**VIT_04s0008g01910 Ferredoxin-like protein in Vitis vinifera**

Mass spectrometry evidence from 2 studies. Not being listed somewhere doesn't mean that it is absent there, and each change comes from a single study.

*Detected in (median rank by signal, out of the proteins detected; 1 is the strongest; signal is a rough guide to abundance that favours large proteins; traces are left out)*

- leaf petiole | rank 390 of 3900 (1 study)
- leaf petiole (Vitis vinifera with Grapevine red blotch virus) | rank 510 of 4000 (1 study)
- berry mesocarp | rank 540 of 1400 (1 study)

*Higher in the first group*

- post-veraison vs pre-veraison — berry mesocarp of Niagara Rosada grapevine — 3.3-fold (n=3)
- post-veraison vs veraison — berry mesocarp of Niagara Rosada grapevine — 2.5-fold (n=3)